# Dexamethasone effects on the proteome of mouse bone marrow-derived macrophages

Macrophages derived from mouse bone marrow with CSF1 were treated with dexamethasone and compared with untreated cells. Dexamethasone is a synthetic glucocorticoid that activates the glucocorticoid receptor, which switches on some genes and represses others, including inflammatory ones.

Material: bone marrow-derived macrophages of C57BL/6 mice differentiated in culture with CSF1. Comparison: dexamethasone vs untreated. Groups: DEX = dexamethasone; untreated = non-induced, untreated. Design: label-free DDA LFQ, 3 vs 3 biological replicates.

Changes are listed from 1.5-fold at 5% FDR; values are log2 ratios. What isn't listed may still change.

Of 2723 proteins compared, 1 was higher and 4 lower in “DEX” than in “untreated”.

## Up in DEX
  Fkbp5, Peptidyl-prolyl cis-trans isomerase FKBP5; +1.8, 3/3 agree, q=0.007

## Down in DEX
  Ifit3, Interferon-induced protein with tetratricopeptide repeats 3; -4.5, 3/3 agree, q=0.01
  Acod1, Cis-aconitate decarboxylase; -4.4, 3/3 agree, q=4e-05
  Hmgcs1, Hydroxymethylglutaryl-CoA synthase, cytoplasmic; -1.3, 3/3 agree, q=0.03
  Sqstm1, Sequestosome-1; -1.1, 3/3 agree, q=0.03

FKBP5, a textbook glucocorticoid receptor target, rises, while the autophagy receptor SQSTM1 falls. Ifit3 and Acod1 decline from low resting levels, consistent with glucocorticoids dampening baseline interferon and inflammatory signalling.